== Uncharacterized protein (TRRAP), Gallus gallus [E1C796] ==

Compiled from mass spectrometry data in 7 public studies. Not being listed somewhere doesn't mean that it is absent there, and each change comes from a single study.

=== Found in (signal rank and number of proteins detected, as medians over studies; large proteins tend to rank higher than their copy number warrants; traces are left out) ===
- bursa of Fabricius (Gallus gallus with Reticuloendotheliosis virus) [no. 600 of 5600 (1 study)]
- DT40 cells [no. 1700 of 5100 (2 studies, 1400 to 2000)]
- midbrain [no. 2700 of 5800 (1 study)]
- chondrogenic micromass culture [no. 2900 of 5900 (1 study)]
- brain [no. 3400 of 6300 (1 study)]

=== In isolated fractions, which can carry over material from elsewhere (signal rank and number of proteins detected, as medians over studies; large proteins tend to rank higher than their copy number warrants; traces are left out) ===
- DT40 cells, chromatin [no. 310 of 4200 (1 study)]

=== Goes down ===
- day 15 vs day 1 of chondrogenic culture, in chondrogenic micromass cultures from chicken embryonic limb bud chondroprogenitor cells: 2.8× (n=3)
- day 6 vs day 1 of chondrogenic culture, in chondrogenic micromass cultures from chicken embryonic limb bud chondroprogenitor cells: 1.5× (n=3)

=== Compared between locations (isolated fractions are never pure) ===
- migrasomes (collagen) vs cell body, in Gallus gallus embryo cells: 2.3× lower (n=3)
- migrasomes (trypsin) vs cell body, in Gallus gallus embryo cells: 2.2× lower (n=2)